Title: Transcription initiation factor IIA subunit 1 (Gtf2a1), Mus musculus

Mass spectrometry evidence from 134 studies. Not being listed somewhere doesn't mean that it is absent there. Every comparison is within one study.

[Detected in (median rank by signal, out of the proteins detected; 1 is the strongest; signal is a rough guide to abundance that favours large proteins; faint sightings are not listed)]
• femur — #1100 of 6200 (1 study)
• forearm bone — #1500 of 6400 (1 study)
• muscle stem cells — #1700 of 6900 (1 study)
• pancreatic cancer cells — #1800 of 7100 (1 study)
• pelvis — #1700 of 6100 (1 study)
• mast cells — #1900 of 6600 (1 study)
• neuroblastoma tumor — #2200 of 8200 (2 studies, 1300 to 3100)
• BMA3.1A7 cells — #1900 of 5500 (1 study)
• spinal cord stem cell cultures — #2200 of 7700 (1 study)
• spleen — #2500 of 8200 (6 studies, 1300 to 2700)
• RAW264.7 cells — #2100 of 5700 (2 studies, 990 to 3200)
• splenic red pulp macrophages — #2300 of 6400 (1 study)
• peritoneal macrophages — #2400 of 6800 (1 study)
• morula — #1700 of 3300 (1 study)
• intestine — #2600 of 7800 (2 studies, 1900 to 3300)
• intestinal crypts — #1900 of 3800 (2 studies, 1500 to 2300)
• microglia — #2500 of 7000 (5 studies, 2300 to 3700)
• embryonic cerebral cortex — #2400 of 6200 (2 studies, 2100 to 2800)
• ovary — #2800 of 7900 (1 study)
• retina — #2700 of 6900 (2 studies, 2500 to 2900)
• spermatocytes — #2700 of 7000 (1 study)
• cerebral cortex — #2800 of 7100 (4 studies, 1700 to 5500)
• immortalized bone marrow-derived macrophages — #2600 of 6300 (1 study)
• skeletal muscle — #2900 of 7500 (2 studies, 2700 to 3100)
• round spermatids — #2900 of 7000 (1 study)
• 1-cell embryo — #1700 of 2500 (1 study)
• Ba/F3 cells — #2500 of 4900 (1 study)
• jejunum — #3100 of 7600 (2 studies, 2100 to 4100)
• hematopoietic progenitor cells — #2900 of 6600 (1 study)
• BV-2 cells — #2900 of 6100 (2 studies, 2800 to 2900)
• brain endothelial cells — #3100 of 7200 (1 study)
• testis — #3600 of 9500 (2 studies, 2200 to 5100)
• cortical GFP-negative cells — #2200 of 3200 (1 study)
• glomerulus — #3000 of 6300 (1 study)
• γδT17 cells — #3000 of 6100 (1 study)
• forebrain — #3400 of 7600 (1 study)
• spinal cord macrophages — #3700 of 8400 (1 study)
• pluripotent stem cells — #3400 of 7000 (1 study)
• late 2-cell embryo — #2900 of 5200 (2 studies)
• neocortex — #2900 of 5100 (1 study)
• embryonic stem cells — #3200 of 6100 (9 studies, middle half 1200 to 3600)
• gonadal white adipocytes — #3600 of 7600 (1 study)
• late 1-cell embryo — #3000 of 5200 (2 studies, 2800 to 3200)
• sublingual gland — #2600 of 3900 (1 study)
• hippocampus — #3500 of 6700 (4 studies, 1800 to 3800)
• liver — #3600 of 7000 (14 studies, middle half 3000 to 5200)
• embryonic fibroblasts — #3500 of 6400 (5 studies, 2200 to 4900)
• kidney — #3600 of 6700 (6 studies, 1900 to 4700)
• cardiac outflow tract — #3500 of 6200 (1 study)
• brain — #3400 of 6100 (6 studies, 1500 to 4300)
• astrocytes — #3600 of 6800 (2 studies, 3500 to 3700)
• MII oocytes — #3200 of 5200 (2 studies, 3000 to 3400)
• cortex — #3600 of 6700 (1 study)
• iKras PDAC cells — #3200 of 5100 (1 study)
• gastruloids — #3200 of 5000 (1 study)
• Hepa 1-6 cells — #4000 of 7800 (1 study)
• activated B cells — #4000 of 7800 (2 studies, 3800 to 4100)
• kidney tubules — #3700 of 6600 (1 study)
• bEnd.3 cells — #3300 of 5300 (2 studies, 3300 to 3400)
• CD8+ T cells — #3800 of 7100 (4 studies, 2400 to 4600)
• heart — #3700 of 6300 (2 studies, 3700 to 3800)
• lung — #4400 of 8800 (4 studies, 2700 to 4900)
• spermatogonia — #4100 of 7300 (1 study)
• colon — #4500 of 8800 (3 studies, 1600 to 5800)
• bone marrow-derived macrophages — #3900 of 6400 (4 studies, 2400 to 5400)
• pancreatic epithelial cells — #3500 of 5400 (1 study)
• cerebellum — #4100 of 6700 (4 studies, 1300 to 4500)
• IMG microglial cells — #4600 of 8100 (1 study)
• glomeruli — #5100 of 9700 (1 study)
• CD4+ T cells — #4400 of 7100 (3 studies, 3000 to 4400)
• MutuDC cells — #4200 of 6400 (1 study)
• colon epithelial cells — #4600 of 7700 (1 study)
• colon epithelium (Mus musculus with Citrobacter rodentium) — #4200 of 6300 (1 study)
• T cells — #4600 of 7400 (1 study)
• NSC-34 cells — #4400 of 6300 (1 study)
• cultured microglia — #4800 of 7000 (1 study)
• intestinal epithelial cells — #4900 of 7300 (1 study)
• lung fibroblasts — #4900 of 7100 (1 study)
• hepatoma cells — #5400 of 8600 (1 study)
• B16-F10 cells — #5000 of 7400 (1 study)
• blood progenitor cells — #5400 of 8300 (1 study)
• embryo head — #5200 of 7400 (1 study)

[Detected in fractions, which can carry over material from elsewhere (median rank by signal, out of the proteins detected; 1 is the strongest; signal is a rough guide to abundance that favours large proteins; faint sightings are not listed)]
• embryonic stem cells, nucleus — #1600 of 6700 (1 study)
• gonadal white adipocytes, culture medium — #1800 of 6900 (1 study)

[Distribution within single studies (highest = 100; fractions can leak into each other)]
• microglia 100, cultured microglia 34, BV-2 cells 11
• fractions of neural stem cells: cytosol 100, whole 58, nucleus 34

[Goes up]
• activated vs naive [primary B cells from mouse lymph nodes]: 3.2x (n=3)
• mTOR inhibitor (5 days) vs normal E4.5 [single pre-implantation mouse embryos]: 2.1x (n=4)
• wild-type C. rodentium-attached cells (6 dpi) vs uninfected [EpCAM+ colonic epithelial cells sorted from distal colon of C57BL/6 mice]: 1.5x (n=3)
• CRM12 C. rodentium-attached cells (6 dpi) vs uninfected [EpCAM+ colonic epithelial cells sorted from distal colon of C57BL/6 mice]: 1.3x (n=3)
• Lsd1 knockout vs wild type [mouse CCE embryonic stem cells]: 1.3x (n=4)
• hepatocyte-specific Atg7 knockout vs control [cytoplasmic fraction of livers from 3-month-old C57BL/6 mice]: 3.9x
• valinomycin with oleic acid vs valinomycin alone [mouse NIH-3T3 fibroblasts]: quantified only in Valinomycin + oleic acid (n=3)
• spared nerve injury vs sham surgery, 14 days after [sciatic nerve of 4-week-old male mice]: 1.6x (n=6)
• early pachytene vs zygotene spermatocytes [sorted male germ cells from mouse testis]: 1.6x (n=3)

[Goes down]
• anti-CD40 + IL-4 (40 h) vs naive [B cells purified from lymph nodes of adult C57BL/6 mice]: 2.3x (n=3)
• anti-IgM + IL-4 (40 h) vs naive [B cells purified from lymph nodes of adult C57BL/6 mice]: 2.2x (n=3)
• FOXO inhibitor vs none, both under mTOR inhibitor for 5 days [single pre-implantation mouse embryos]: 2.2x (n=4)
• 4 weeks vs 1 week of age [brain of C57BL/6J mice]: 2x (n=9)
• CD3/CD28 stimulation for 48 h vs not stimulated, Foxk1 knockout [CD8+ T cells from wild-type mice]: 2.2x (n=4)
• wild-type LSD1 rescue vs Lsd1 knockout [mouse CCE embryonic stem cells]: 1.3x (n=4)
• 4 weeks vs 1 week of age [kidney of C57BL/6J mice]: 1.9x (n=10)
• Ndufs4 knockout vs non-targeting control [allograft tumors of mouse melanoma cells grown in C57BL/6 mice]: 1.4x (n=4)
• 24 h 2D culture of primary hepatocytes vs whole liver [primary hepatocytes isolated from liver of adult male C57BL/6NTac mice and 2D-cultured vs liver of adult male C57BL/6NTac mice]: 3.4x (n=8)

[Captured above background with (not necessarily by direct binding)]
• PSD95 intrabody-TurboID vs control TurboID, AppNL-G-F mice, 6 months [biotinylated proteins captured from hippocampal CA1 pyramidal neurons of mice]: 2.7x (n=4)
• MCM2-TurboID pull-down vs control [streptavidin pull-downs of biotinylated proteins from S-phase synchronized mouse NIH3T3 cells]: quantified only in MCM2 (n=2)

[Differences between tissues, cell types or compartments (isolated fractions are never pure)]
• brain capillary fraction vs whole brain lysate [Mus musculus]: 1.6x higher (n=4)
• nucleus vs whole cell input [mouse neural stem cells]: 1.7x lower (n=4)
• nucleus vs cytosol [mouse neural stem cells]: 3x lower (n=4)